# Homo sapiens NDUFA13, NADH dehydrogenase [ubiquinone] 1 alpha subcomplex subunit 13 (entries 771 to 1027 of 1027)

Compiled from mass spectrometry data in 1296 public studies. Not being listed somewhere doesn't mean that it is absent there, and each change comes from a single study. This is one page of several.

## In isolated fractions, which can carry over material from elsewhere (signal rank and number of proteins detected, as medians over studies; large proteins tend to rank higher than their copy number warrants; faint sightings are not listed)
  myeloma plasma cells, cell surface — no. 330 of 2000 (1 study)
  HEK293 cells, exported nanoparticle-condensate complexes — no. 370 of 2500 (1 study)
  HEK293F cells, nucleus — no. 530 of 5100 (1 study)
  K562 cells, mitochondria insoluble fraction — no. 380 of 2700 (1 study)
  iPSC-derived cardiac fibroblast matrix, decellularized extracellular matrix — no. 560 of 5700 (1 study)
  skin, amyloid fibril extract — no. 340 of 1900 (1 study)
  myeloma cell lines, cell surface — no. 240 of 850 (1 study)
  middle frontal gyrus, membranes — no. 340 of 1700 (1 study)
  IMR-90 cells, insoluble fraction — no. 730 of 7300 (1 study)
  NCI-H358 tumoroids, extracellular matrix extract — no. 440 of 2500 (1 study)
  HL-60 cells, nucleus — no. 370 of 1900 (1 study)
  umbilical vein endothelial cells, mitochondria (Homo sapiens with Acinetobacter baumannii) — no. 440 of 2600 (1 study)
  dermal fibroblasts, extracellular matrix — no. 330 of 1400 (1 study)
  cerebral cortex, microvessels — no. 730 of 6100 (1 study)
  AMO-1 cells, cell surface — no. 520 of 3000 (2 studies, 410 to 630)
  U2OS cells, nucleus — no. 380 of 1600 (1 study)
  HCT116 cells, nucleus — no. 630 of 4100 (2 studies, 260 to 1000)
  IMR-5 cells, plasma membrane — no. 660 of 4500 (1 study)
  glioblastoma cells, mitochondria-associated membranes — no. 860 of 7500 (1 study)
  fetal cortex cerebroids, soluble ECM fraction — no. 530 of 2800 (1 study)
  K562 cells, lysosomes — no. 680 of 3700 (1 study)
  NB-EBC1 cells, plasma membrane — no. 810 of 5000 (1 study)
  SHEP21N cells, membranes — no. 660 of 3200 (1 study)
  cerebral cortex, synaptoneurosomes — no. 850 of 5400 (1 study)
  SK-BR-3 cells, membranes — no. 600 of 2500 (1 study)
  P493-6 cells, membranes — no. 640 of 2700 (1 study)
  H1299 cells, nuclear inclusions — no. 720 of 3300 (1 study)
  liver, low-speed pellet — no. 770 of 3600 (1 study)
  NCCIT cells, membranes — no. 760 of 3400 (1 study)
  kidney organoids, extracellular matrix — no. 780 of 3500 (1 study)
  RPMI 8226 cells, cell surface — no. 770 of 3400 (1 study)
  HEK293 cells, chromatin — no. 890 of 4500 (1 study)
  U2OS cells, chromatin — no. 890 of 4400 (2 studies, 560 to 1200)
  DOK cells, migrasomes — no. 650 of 2300 (1 study)
  RS4;11 cells, cell surface — no. 680 of 2400 (1 study)
  SH-SY5Y cells, plasma membrane — no. 940 of 4600 (1 study)
  HEK293 cells, polysome fractions 9-10 — no. 750 of 2900 (1 study)
  SH-SY5Y cells, cell surface — no. 680 of 2300 (1 study)
  kidney organoids, cellular fraction — no. 920 of 4100 (1 study)
  MM.1S cells, cell surface — no. 790 of 2900 (1 study)
  L363 cells, cell surface — no. 800 of 3000 (1 study)
  MDA-MB-231 cells, nucleus — no. 1000 of 4600 (1 study)
  angular gyrus, Sarkosyl-soluble fraction — no. 1000 of 4000 (1 study)
  HEK293F cells, microsomes — no. 940 of 3500 (1 study)
  liver, microsomes — no. 990 of 3800 (1 study)
  BLaER1 cells, chromatin — no. 1100 of 4800 (1 study)
  spinal cord, synaptoneurosomes — no. 1200 of 5500 (1 study)
  foreskin fibroblasts, cytoplasm — no. 1300 of 5900 (1 study)
  16HBE14o- cells, microvesicles — no. 1100 of 3800 (1 study)
  NBL-S cells, plasma membrane — no. 1300 of 4800 (1 study)
  foreskin fibroblasts, nucleus — no. 1200 of 4500 (1 study)
  metastatic melanoma tissue, extracellular vesicles — no. 1400 of 6000 (1 study)
  HEK293 cells, soluble fraction — no. 1200 of 4200 (1 study)
  MDA-MB-231 cells, membranes — no. 1300 of 4300 (1 study)
  NGP cells, plasma membrane — no. 1500 of 5500 (1 study)
  IMR-90 cells, soluble fraction — no. 1700 of 7100 (1 study)
  LAPC-4 cells, extracellular vesicles — no. 1600 of 5600 (1 study)
  HEK293F cells, cytoplasm — no. 1700 of 5700 (1 study)
  angular gyrus, sarkosyl-insoluble fraction — no. 2100 of 7500 (1 study)

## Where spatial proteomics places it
  mitochondrion — U2OS cells, NCI-H1568 cells, NCI-H1975 cells, NCI-H2009 cells, Flp-In 293 cells, MRC-5 cells, fibroblasts, HFFF2 cells, liver, HEK293 cells, SGBS adipocytes, THP-1 cells, iNeurons, iPSC-CMs, CFBE41o- cells, A549 cells

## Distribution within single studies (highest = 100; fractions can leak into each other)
  BEL-1 cells cell surface 100, RS4;11 cells cell surface 89, EBV B lymphoblastoid cells cell surface 84, KOPN-8 cells cell surface 53, down to SUP-B15 cells cell surface 20
  HL-60 cells 100, MOLM-13 cells 89, OCI-AML5 cells 84, MV4-11 cells 83, down to ML-2 cells 27
  TT cells 100, KYSE-270 cells 88, COR-L24 cells 50, SU.86.86 cells 47
  spinal cord 100, cerebral cortex 43, cerebellar white matter 33, striatum 28, down to lateral ganglionic eminence 17
  HEK293T cells 100, HCT116 cells 83, RPE1 cells 74, U2OS cells 42
  HepG2 cells 100, PLC/PRF/5 cells 56, SNU-387 cells 53, HuH-1 cells 52, down to HuH-6 cells 33
  SW1990 cells 100, PANC-1 cells 84, HPAC cells 49, AsPC-1 cells 46, down to MIA PaCa-2 cells 29
  HepG2 cells 100, PLC/PRF/5 cells 55, SNU-387 cells 53, HuH-1 cells 52, down to PH5CM-LTb1 cells 16
  NBL-S cells 100, SH-SY5Y cells 71, NLF cells 49
  OVSAHO cells 100, SK-OV-3 cells 91, CaOV3 cells 90, A2780 cells 68, down to KURAMOCHI cells 21
  fractions of MDA-MB-231 cells: blebbisomes 100, motile vesicles 92, large extracellular vesicles 25, small extracellular vesicles 1

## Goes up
  6 Gy irradiation (48 h) vs untreated, in PBRM1 knockout cells [human 1BR3-hTERT immortalized fibroblasts]: 1.5× (n=2)
  osteogenic induction for 14 days vs growth medium (day 0), mock control cells [human ASC/TERT1 adipose-derived mesenchymal stem cells carrying an empty vector]: 2.3× (n=3)
  osteogenic induction for 14 days vs growth medium (day 0), control shRNA cells [human ASC/TERT1 adipose-derived mesenchymal stem cells carrying a control shRNA vector]: 1.9× (n=3)
  ischemia vs 20% oxygen [cultured human bone marrow mesenchymal stem cells]: 2× (n=3)
  adipogenic differentiation (14 days) vs undifferentiated [human bone marrow-derived mesenchymal stromal cells expanded in culture]: 2.3× (n=5)
  cortical organoids (IDMA medium) vs undifferentiated iPSCs [10-week cortical organoids differentiated from human induced pluripotent stem cells vs human induced pluripotent stem cells (UCLiOO017-A-1 line)]: 3.2× (n=3)
  cortical organoids (BrainPhys medium) vs undifferentiated iPSCs [10-week cortical organoids differentiated from human induced pluripotent stem cells vs human induced pluripotent stem cells (UCLiOO017-A-1 line)]: 4.7× (n=3)
  rosiglitazone vs solvent control [adipocytes differentiated in culture from stromal vascular fraction cells of human subcutaneous adipose tissue]: 2.3× (n=7)
  1 uM niclosamide vs DMSO [human foreskin fibroblasts (HFF)]: 2.9× (n=3, technical repeats)
  YRDC knockdown vs control knockdown, both in high threonine medium [human GSC456 glioblastoma stem cells]: 1.3× (n=4)
  alternative oxidase expression vs none, in COX4I1/COX4I2 knockout cells [human HEK293 cells]: 2.8× (n=3, technical repeats)
  alternative oxidase expression vs none, in COX6B1 knockout cells [human HEK293 cells]: 2.2× (n=3, technical repeats)
  AOX expression in COX6B1 knockout vs COX6B1 knockout [human HEK293 cells]: 2.3× (n=3)
  MG132 vs DMSO in cysteine-free medium [human HEK293T cells]: 1.9× (n=4)
  RSL3 vs vehicle (DMSO) [human HT-1080 fibrosarcoma cells]: 1.4× (n=3)
  replicative senescent vs proliferative [NP-40-insoluble fraction of human IMR90 lung fibroblasts]: 1.6× (n=4)
  replicative senescent vs proliferative, both ATP-supplemented [NP-40-insoluble fraction of human IMR90 lung fibroblasts]: 1.9× (n=4)
  Ngn2-induced neurons (18 days) vs hiPSCs [human hiPSC-derived Ngn2-induced neurons vs human hiPSCs]: 9.9× (n=2)
  day 8 vs day 0 of neuronal differentiation [H9 human embryonic stem cells differentiating into induced neurons by NGN2 induction]: 1.4× (n=2)
  day 10 vs day 0 of neuronal differentiation [H9 human embryonic stem cells differentiating into induced neurons by NGN2 induction]: 1.6× (n=2)
  day 12 vs day 0 of neuronal differentiation [H9 human embryonic stem cells differentiating into induced neurons by NGN2 induction]: 1.6× (n=2)
  9 days of differentiation vs undifferentiated iPSCs [human iPSC-derived NGN2-induced glial-free excitatory neurons (igNeurons) differentiated from iPSCs]: 1.5× (n=3)
  day 40 neurons vs undifferentiated iPSCs [human iPSC-derived NGN2-induced glial-free excitatory neurons (igNeurons) differentiated from iPSCs]: 3× (n=3)
  day 7 of neuronal induction vs undifferentiated iPSCs [human iPSC-derived cells carrying doxycycline-inducible NGN2, cultured feeder-free]: 1.8× (n=3)
  day 14 of neuronal induction vs undifferentiated iPSCs [human iPSC-derived cells carrying doxycycline-inducible NGN2, cultured feeder-free]: 2× (n=3)
  day 60 vs day 5 of maturation, wild type [human iPSC-derived cardiomyocytes]: 5.9× (n=3)
  day 60 vs day 5 of maturation, cTnC D65A mutant [human iPSC-derived cardiomyocytes]: 2.4× (n=3)
  day 7 of neuronal differentiation vs undifferentiated iPSCs [human KOLF2.1J iPSCs differentiated into neurons in culture]: 1.9× (n=5)
  day 10 of neuronal differentiation vs undifferentiated iPSCs [human KOLF2.1J iPSCs differentiated into neurons in culture]: 1.7× (n=5)
  day 14 of neuronal differentiation vs undifferentiated iPSCs [human KOLF2.1J iPSCs differentiated into neurons in culture]: 1.8× (n=5)
  day 21 of neuronal differentiation vs undifferentiated iPSCs [human KOLF2.1J iPSCs differentiated into neurons in culture]: 1.9× (n=5)
  day 28 of neuronal differentiation vs undifferentiated iPSCs [human KOLF2.1J iPSCs differentiated into neurons in culture]: 1.6× (n=5)
  day 5 vs day 3 of doxycycline-induced NGN3 differentiation [human NGN3-inducible iPSC-derived neurons (NGN3m line) differentiated in culture]: 1.8× (n=3)
  day 7 of differentiation vs day 0 iPSCs [human Ff-I01 iPSCs differentiated into hepatocyte-like cells in 2D culture]: 1.3× (n=3)
  day 13 of differentiation vs day 0 iPSCs [human Ff-I01 iPSCs differentiated into hepatocyte-like cells in 2D culture]: 1.7× (n=3)
  day 17 of differentiation vs day 0 iPSCs [human Ff-I01 iPSCs differentiated into hepatocyte-like cells in 2D culture]: 2.9× (n=2)
  day 21 of differentiation vs day 0 iPSCs [human Ff-I01 iPSCs differentiated into hepatocyte-like cells in 2D culture]: 2.1× (n=3)
  PMA vs untreated, in SNORD127-inactivated cells [human K562 cells with SNORD127 gene inactivated]: 3.1× (n=3)
  PMA vs untreated, in SNORD91A-inactivated cells [human K562 cells with SNORD91A gene inactivated]: 1.9× (n=4)
  heat shock (1 h recovery) vs mock shock [NP-40-soluble proteins of human K562 cells]: 1.4× (n=3)
  differentiation day 2 (48 h) vs proliferating myoblasts (day -1) [immortalized human KM155C25 skeletal muscle satellite cells]: 1.4× (n=3)
  differentiation day 3 (72 h) vs proliferating myoblasts (day -1) [immortalized human KM155C25 skeletal muscle satellite cells]: 1.4× (n=3)
  differentiation day 4 (96 h) vs proliferating myoblasts (day -1) [immortalized human KM155C25 skeletal muscle satellite cells]: 1.5× (n=3)
  palbociclib (7 days) vs DMSO, in serum-containing medium [human MDA-MB-231 breast cancer cells]: 1.6× (n=2)
  palbociclib (7 days) vs DMSO, serum-free medium for the last 24 h [human MDA-MB-231 breast cancer cells]: 1.6× (n=3)
  formalin-fixed paraffin-embedded vs fresh frozen preservation [WHO grade I meningioma tumour tissue from patients]: 2.7× (n=8)
  RMC-7977 (168 h) vs DMSO [human PANC-1 pancreatic cancer cells]: 1.6× (n=3)
  day 59 duct-like organoids vs day 13 pancreatic progenitors [pancreatic cells differentiated in vitro from human embryonic stem cell line HUES8]: 1.6× (n=3)
  500 nM brequinar (7 days) vs DMSO [human PaTu-8902 pancreatic cancer cells]: 1.3× (n=3)
  5 uM brequinar (24 h) vs DMSO [human PaTu-8988T pancreatic cancer cells]: 1.4× (n=3)
  FT671 vs DMSO, undifferentiated [human SH-SY5Y neuroblastoma cells]: 1.7× (n=3)
  retinoic acid in 10% FBS for 6 days vs undifferentiated [human SH-SY5Y neuroblastoma cells]: 1.9× (n=3)
  retinoic acid then retinoic acid plus TPA in 10% FBS for 6 days vs undifferentiated [human SH-SY5Y neuroblastoma cells]: 1.8× (n=3)
  FB23-2 (8 µM, 24 h) vs DMSO [patient-derived SU-DIPGXIII diffuse midline glioma cells]: 1.5× (n=3)
  day 60 vs day 40 [intact dorsal forebrain-enriched telencephalic organoids grown from human H9 embryonic stem cells]: 1.4× (n=3)
  MVA infection (12 h) vs mock-infected (12 h) [PMA-differentiated human THP-1 macrophages]: 1.5× (n=2)
  MVA infection with cytosine arabinoside (12 h) vs mock-infected (12 h) [PMA-differentiated human THP-1 macrophages]: 1.5× (n=2)
  PMA-differentiated M0 macrophages vs undifferentiated THP-1 monocytes [PMA-differentiated human THP-1 macrophages vs human THP-1 cells]: 1.7× (n=3)
  temozolomide for 6 days vs untreated [human U251 glioblastoma cells under continuous temozolomide treatment]: 1.5× (n=5)
  TA shRNA knockdown vs no knockdown, both with doxycycline for 9 days [human WaGa Merkel cell carcinoma cells]: 1.5× (n=3)

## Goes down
  thalidomide-degrader-resistant vs parental [human A1847 ovarian cancer cells]: 1.7× (n=4)
  3D culture vs 2D adherent culture, control shGFP cells [human A673 Ewing sarcoma cells]: 1.4× (n=3)
  Crohn's disease affected area vs control [ascending colon biopsies from pediatric patients]: 2.3× (n=32)
  ulcerative colitis affected area vs control [ascending colon biopsies from pediatric patients]: 2.4× (n=30)
  EBV infection (2 days) vs uninfected [primary B cells isolated from human peripheral blood and cultured]: 1.4× (n=3)
  EBV infection (4 days) vs uninfected [primary B cells isolated from human peripheral blood and cultured]: 1.8× (n=3)
  EBV infection (7 days) vs uninfected [primary B cells isolated from human peripheral blood and cultured]: 1.7× (n=3)
  EBV infection (14 days) vs uninfected [primary B cells isolated from human peripheral blood and cultured]: 1.6× (n=3)
  EBV infection (28 days) vs uninfected [primary B cells isolated from human peripheral blood and cultured]: 1.6× (n=3)
  ARDS vs healthy control [sorted CD14++CD16- classical blood monocytes of adults]: 2.5× (n=4)
  BT-549 triple-negative breast cancer cells vs non-tumorigenic MCF-10A cells [human BT-549 breast cancer cells vs human MCF-10A breast epithelial cells]: 3.1× (n=9)
  RS-35d (20 µM, 24 h) vs DMSO vehicle [human BxPC-3 pancreatic ductal adenocarcinoma cells]: 2.5× (n=3)
  TNFa-mix vs untreated [human Caco-2 cells]: 2.5× (n=6)
  IMT1 (48 h) vs untreated [cultured human cancer cells]: 2.4× (n=5)
  IMT1 (96 h) vs untreated [cultured human cancer cells]: 4.4× (n=5)
  day 25 vs day 0 of differentiation [human cerebral organoids derived from stem cells]: 1.4× (n=4)
  day 43 vs day 0 of differentiation [human cerebral organoids derived from stem cells]: 1.5× (n=4)
  day 70 vs day 0 of differentiation [human cerebral organoids derived from stem cells]: 1.7× (n=4)
  day 120 vs day 0 of differentiation [human cerebral organoids derived from stem cells]: 1.7× (n=4)
  1% O2 for 24 h then 24 h normoxia vs healthy normoxia [choroid plexus organoids grown from a human stem cell line]: 2.7× (n=9)
  colon tumour vs non-tumour mucosa [extracellular vesicles isolated from the interstitium of human colon tissue]: 2× (n=10)
  colorectal cancer tumor vs adjacent normal tissue [colon tissue from colorectal cancer patients]: 1.8× (n=45)
  GC7 vs untreated [human DU145 prostate cancer cells]: 1.6× (n=3)
  Barth syndrome vs non-failing donors [left ventricular heart tissue of humans]: 4.5× (n=13)
  MRPS27 knockout vs wild type [human HEK293 cells]: 3.7× (n=4)
  GTPBP8 knockout vs wild type [mitochondria isolated from human HEK293 cells]: 2.4× (n=3)
  COX6B1 knockout vs wild type [human HEK293 cells]: 3.6× (n=3)
  ATP5F1B knockout vs wild type [human HEK293 cells]: 3.1× (n=3)
  SDHA knockout vs control [human HEK293 cells]: 2.1× (n=3)
  DMAC1 knockout vs wild type [human HEK293T cells]: 1.5× (n=3)
  NDUFAF4 knockout vs wild type [human HEK293T cells]: 4× (n=3)
  NDUFS2 knockout vs wild type [human HEK293T cells]: 3.5× (n=3)
  TIMMDC1 knockout vs wild type [human HEK293T cells]: 2.5× (n=3)
  AIFM1 knockout vs wild type [AIFM1 complex size-exclusion fractions (100-200 kDa) of lysates from human HEK293T cells]: quantified only in Wild type (n=4)
  day 12 of HC3X differentiation vs day 0 undifferentiated [human induced pluripotent stem cells undergoing hepatogenic differentiation]: 1.6× (n=4)
  HNF4A DNA-binding domain deletion vs wild type, at day 9 [hepatic progenitor cells (day 9 of differentiation) derived from human embryonic stem cells]: 1.5× (n=4)
  HNF4A DNA-binding domain deletion vs wild type, at day 16 [immature hepatocytes (day 16 of differentiation) derived from human embryonic stem cells]: 2.4× (n=4)
  elesclomol with CuCl2 vs vehicle (DMSO) [human HT-1080 fibrosarcoma cells]: 1.4× (n=3)
  25 µM mitragynine (24 h) vs DMSO vehicle [human HT-29 colorectal adenocarcinoma cells]: 1.9× (n=5)
  50 µM mitragynine (24 h) vs DMSO vehicle [human HT-29 colorectal adenocarcinoma cells]: 1.7× (n=5)
  Crohn's disease vs healthy control [intestinal biopsies (ileum or colon) from newly diagnosed, treatment-naive patients and healthy controls]: 2.1× (n=67)
  RNF19B activation vs non-targeting control, both after CTL019 CAR-T cells [human JeKo-1 mantle cell lymphoma cells with CRISPR activation]: 1.6× (n=3)
  MYLIP knockdown vs non-targeting control [lysosomes isolated by Lyso-IP from human K562 CRISPRi cells (total lysosomal extract)]: 1.4× (n=3)
  chromophobe renal cell carcinoma tumour vs adjacent healthy kidney tissue [adjacent non-tumour kidney tissue from patients with chromophobe renal cell carcinoma]: 2.2× (n=10)
  day 34 vs day 22 of differentiation [kidney organoids differentiated from human induced pluripotent stem cells]: 1.9× (n=3)
  hepatocellular carcinoma tumor vs adjacent non-tumor tissue [liver tissue from patients with hepatocellular carcinoma]: 2.5× (n=124)
  liver metastasis vs normal adjacent colon mucosa [liver tissue of patients with metastatic colorectal cancer vs colon tissue of patients with metastatic colorectal cancer]: 1.8× (n=4)
  lymphocyte-rich hepatocellular carcinoma vs adjacent normal tissue [formalin-fixed paraffin-embedded liver tissue from patients with hepatocellular carcinoma]: 1.6× (n=13)
  severe alcohol-related hepatitis vs healthy liver [RIPA-soluble protein fraction of human liver tissue]: 1.8× (n=11)
  CL1-5 cell line vs CL1-0 cell line [membrane proteins from human lung adenocarcinoma cell lines]: 1.8× (n=3)
  M2 macrophages vs monocytes [monocyte-derived myeloid cells from healthy human blood donors vs monocytes from healthy human blood donors]: 1.8× (n=3)
  TR-57 (150 nM, 48 h) vs DMSO vehicle [human MDA-MB-231 triple-negative breast cancer cells]: 4.2× (n=11)
  MDA-MB-231 triple-negative breast cancer cells vs non-tumorigenic MCF-10A cells [human MDA-MB-231 breast cancer cells vs human MCF-10A breast epithelial cells]: 7.2× (n=9)
  pancreatic ductal adenocarcinoma vs normal [formalin-fixed paraffin-embedded pancreas tissue from people]: 1.9× (n=9)
  48 h after enzymatic dissociation vs undissociated monolayer [human induced pluripotent stem cell-derived retinal pigment epithelium monolayers]: 1.3× (n=3)
  500 nM decitabine vs untreated [human SKOV3-IP1 ovarian cancer cells]: 1.8× (n=3)
  MZ1-resistant vs parental [human SUM159 breast cancer cells]: 1.6× (n=4)

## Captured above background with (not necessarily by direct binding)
  FLAG-AK2 pull-down vs empty vector pull-down, both SDA crosslinked in cells [anti-FLAG pull-downs from human 293 cells transfected with FLAG-AK2 vs anti-FLAG pull-downs from human 293 cells transfected with empty vector]: 2.3× (n=3)
  FLAG-PLIN5 pull-down vs FLAG-β-Gal pull-down [anti-FLAG pull-downs from human AC16 cardiomyocytes]: quantified only in PLIN5 wt IP (n=3)
  biotin-labelled surface pull-down vs no-biotin control [surface-biotinylated proteins from immortalized human astrocyte cell line]: quantified only in Astro biotin (n=3)
  COX4-Flag pull-down vs COA7 knockout control [anti-FLAG pull-downs from human cultured cells]: 21× (n=3)
  TMEM126A-Flag pull-down vs wild-type control, digitonin [anti-FLAG pull-downs from human cultured cells]: 33× (n=3)
  PHB2-BirA*-Flag pull-down vs BirA*-Flag alone [streptavidin pull-downs from human cultured cells expressing BirA*-Flag fusions]: 4.4× (n=3)
  NDUFA9 pull-down vs mitochondrial-targeted control, empty vector, DMSO [streptavidin pull-downs of mitochondrial fractions from human cultured cells expressing TurboID (BF) fusions]: 2.7× (n=3)
  BirA*-GR pull-down vs BirA* alone, both vehicle-treated [BioID streptavidin pull-downs of BirA*-GR from human Flp-In T-REx 293 cells vs streptavidin pull-downs of BirA* control from human Flp-In T-REx 293 cells]: 18× (n=2)
  wild-type envelope pull-down vs control pull-down [anti-FLAG pull-downs from human HaCaT keratinocytes expressing FLAG-tagged dengue virus envelope protein]: 4.3× (n=3)
  E273T envelope pull-down vs control pull-down [anti-FLAG pull-downs from human HaCaT keratinocytes expressing FLAG-tagged dengue virus envelope protein]: 5.3× (n=3)
  wild-type GCase pull-down vs empty vector control [anti-FLAG pull-downs from human Flp-In T-REx HEK293 cells inducibly expressing V5-FLAG-tagged GCase or empty vector]: 4.5× (n=2)
  E326K GCase pull-down vs empty vector control [anti-FLAG pull-downs from human Flp-In T-REx HEK293 cells inducibly expressing V5-FLAG-tagged GCase or empty vector]: 3.6× (n=2)
  L444P GCase pull-down vs empty vector control [anti-FLAG pull-downs from human Flp-In T-REx HEK293 cells inducibly expressing V5-FLAG-tagged GCase or empty vector]: 3.8× (n=2)
  FLAG-SFXN4 pull-down vs control pull-down [anti-FLAG pull-downs from human HEK293 cells]: 61× (n=3)
  FAME immunoprecipitation vs negative control immunoprecipitation [immunoprecipitates from human HEK293 cells expressing mouse FAME]: 3.1× (n=6)
  SLC12A6 pull-down vs GFP-SH control pull-down [Strep-Tactin pull-downs from human HEK293 cells with doxycycline-induced tagged protein expression]: 10× (n=2)
  GFP-MGF360-21R pull-down vs GFP alone [anti-GFP pull-downs from human HEK293 cells infected with ASFV]: quantified only in MGF360-21R (n=3)
  MTS-APEX2 labelling pull-down vs negative control [streptavidin pull-downs of biotin-labelled proteins from human HEK293 cells expressing mitochondrial matrix-targeted APEX2]: 10× (n=3)
  EGFP-MAST1 truncation mast27 pull-down vs EGFP alone [GFP-Trap pull-downs from human HEK293 cells overexpressing EGFP-tagged constructs]: quantified only in MAST1 trunc 27 (n=3)
  EGFP-MAST1 truncation mast116 pull-down vs EGFP alone [GFP-Trap pull-downs from human HEK293 cells overexpressing EGFP-tagged constructs]: quantified only in MAST1 trunc 116 (n=3)
  EGFP-MAST1 truncation mast168 pull-down vs EGFP alone [GFP-Trap pull-downs from human HEK293 cells overexpressing EGFP-tagged constructs]: quantified only in MAST1 trunc 168 (n=3)
  MBP-TTC33 pull-down vs empty-vector control [pull-downs from human HEK293 cells]: quantified only in MBP-TTC33 (n=2)
  HA-CCDC127 pull-down vs mock, both in FAM136A knockout cells [anti-HA immunoprecipitates from human HEK293 Flp-In T-REx FAM136A knockout cells grown on glucose]: 2.3× (n=4)
  anti-SSBP1 antibody vs control IgG [antibody-guided proximity-labeling pull-downs from human HEK293T cells]: 6.1× (n=3)
  NDUFAB1-FLAG pull-down vs wild-type control pull-down [anti-FLAG pull-downs from human HEK293T cells]: 4.1× (n=3)
  EGFP-RBM10 pull-down vs EGFP alone, both untreated [anti-GFP pull-downs from human HEK293T cells expressing EGFP-RBM10 vs anti-GFP pull-downs from human HEK293T cells expressing EGFP]: 4.3× (n=3)
  TurboID::SQSTM1 pull-down vs TurboID alone [streptavidin pull-downs of biotinylated proteins from human HEK-293T cells transduced with lentiviral constructs]: 2.2× (n=4)
  AIFM1-HA pull-down vs mock [anti-HA pull-downs from human HEK293T AIFM1 knockout cells]: quantified only in AIFM1-HA (n=4)
  Flag-p62 pull-down vs empty vector pull-down [anti-Flag pull-downs from human HEK293T cells]: quantified only in Flag-p62 (n=3)
  SunTag-tagged PFN1 C71G vs untagged PFN1 C71G [streptavidin pull-downs from methanol-fixed human HEK293T cells expressing profilin 1 variants, labelled in trans with antibody-APEX2]: quantified only in C71G SunTag (n=3)
  AFG3L2-His pull-down vs cells without His-tagged bait [anti-His pull-downs from human HEK293T Flp-In T-REx cells after DSP cross-linking and digitonin lysis]: 7.8× (n=4)
  AFG3L2 E408Q-His pull-down vs cells without His-tagged bait [anti-His pull-downs from human HEK293T Flp-In T-REx cells after DSP cross-linking and digitonin lysis]: 5.8× (n=4)
  ATG7(2) pull-down vs uninduced control pull-down [anti-FLAG pull-downs from human Huh7 cells]: 2.1× (n=3)
  wild-type envelope pull-down vs control pull-down [anti-FLAG pull-downs from human Huh7 cells expressing FLAG-tagged dengue virus envelope protein]: 10× (n=3)
  E273T envelope pull-down vs control pull-down [anti-FLAG pull-downs from human Huh7 cells expressing FLAG-tagged dengue virus envelope protein]: 11× (n=3)
  D-DAM21 pull-down vs L-DAM21 pull-down [streptavidin pull-downs with biotinylated monobodies from human K562 cell lysate]: quantified only in D-DAM21 (n=3)
  NDP52 IP vs control IP, both irradiated [human Group 3 medulloblastoma cells]: 3.5× (n=3)
  probe 2 vs Navtemadlin alone without probe [streptavidin-enriched proteins from human SJSA-1 cells photo-crosslinked with clickable probes]: quantified only in Probe 2 (n=4)
  OB-b3 probe (1 µM) vs null probe (20 µM) [biotin-azide Neutravidin pull-downs of photo-crosslinked probe-labelled proteins from human SJSA-1 cells]: quantified only in OB-b3 probe (n=4)
  OP-1 probe (10 µM) vs null probe (20 µM) [biotin-azide Neutravidin pull-downs of photo-crosslinked probe-labelled proteins from human SJSA-1 cells]: quantified only in OP-1 probe (n=4)
  PP-2 probe (5 µM) vs null probe (20 µM) [biotin-azide Neutravidin pull-downs of photo-crosslinked probe-labelled proteins from human SJSA-1 cells]: quantified only in PP-2 probe (n=4)
  NS4B BioID vs negative control [BioID proximity-labelled proteins from human T-REx HEK293 cells]: 5.5× (n=4)
  biotin-labelled surface pull-down vs no-biotin control [surface-biotinylated proteins from human U-87 MG glioblastoma cells]: quantified only in U87 biotin (n=3)
  MX2-TurboID fusion vs TurboID released from MX2 (T2A control), no interferon [streptavidin pull-downs of biotinylated proteins from human U87-MG cells expressing doxycycline-induced MX2 constructs with TurboID]: 2.1× (n=4)

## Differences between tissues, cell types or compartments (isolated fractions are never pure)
  primary adipocytes vs stromal vascular fraction [Homo sapiens]: 1.8× higher (n=7)
  density fraction 4 (endo-lysosomal-enriched EVs) vs fraction 1 (plasma membrane-enriched EVs) [extracellular vesicles isolated by density gradient from postmortem brain tissue of individuals with Alzheimer's disease]: 3.1× higher (n=8)
  density fraction 7 (mitochondria-enriched EVs) vs fraction 4 (endo-lysosomal-enriched EVs) [extracellular vesicles isolated by density gradient from postmortem brain tissue of individuals with Alzheimer's disease]: 10× higher (n=8)
  density fraction 8 vs fraction 1 [extracellular vesicles isolated by density gradient from postmortem brain tissue of individuals with Alzheimer's disease]: 56× higher (n=5)
  membrane/organelle fraction vs cytosol, resting cells [Homo sapiens CD4+ T cells]: 4.3× higher (n=3)
  artery vs adjacent parenchyma, non-demented control [Homo sapiens]: 3.1× lower (n=4)
  embryonic stem cells vs foreskin fibroblasts [Homo sapiens]: 1.8× lower (n=3)
  epithelium overlying fibroblastic foci vs IPF alveoli [laser-capture microdissected formalin-fixed lung tissue from humans]: 1.6× higher (n=11)
  fibroblastic foci vs IPF alveoli [laser-capture microdissected formalin-fixed lung tissue from humans]: 1.9× lower (n=12)
  nuclear fraction vs cytoplasmic fraction [Homo sapiens HEK293F cells]: 4.8× higher (n=4)
  microsomes vs cell lysate [human HEK293T cells expressing cleavable epitope-tagged REEP5]: 6.3× lower (n=3)
  HepG2 cells vs PH5CH hepatocytes [Homo sapiens]: 2.9× higher (n=3)
  HUVECs vs iPSCs [Homo sapiens]: 1.6× higher (n=3)
  hiPS cells vs HEK293 cells, both carrying inducible KRAB-dCas9 [Homo sapiens]: 2.1× lower (n=3)
  KURAMOCHI vs OVSAHO cells [Homo sapiens]: 4.9× lower (n=6)
  KURAMOCHI vs NIHOVCAR3 cells [Homo sapiens]: 2.2× lower (n=6)
  KURAMOCHI vs CAOV3 cells [Homo sapiens]: 4.2× lower (n=6)
  CD44-negative GLAST-negative oligodendrocyte-like cells vs CD44-positive GLAST-positive astrocyte-like cells [sorted cells of the IDH1-mutant astrocytoma-derived line LGG275 after growth factor withdrawal]: 1.6× higher (n=3)
  MoVes vs small EVs [extracellular vesicles from human MDA-MB-231 breast cancer cells]: 190× higher (n=3)
  nucleus vs whole cell input [human neural stem cells]: 1.7× lower (n=4)
  hSYN1::dTomato+ neurons vs SOX2::EGFP+ progenitors at day 40 [Homo sapiens]: 1.5× higher (n=3)
  hSYN1::dTomato+ neurons vs SOX2::EGFP+ progenitors at day 60 [Homo sapiens]: 1.4× higher (n=3)
  stroma vs tumor epithelium [Homo sapiens]: 1.6× lower (n=15)
  PC3 vs 22RV1 cells, both vehicle controls in full medium [Homo sapiens]: 2× lower (n=2)
  white matter vs cortex in control brain [laser-microdissected formalin-fixed post-mortem human brain tissue]: 2.7× lower (n=3)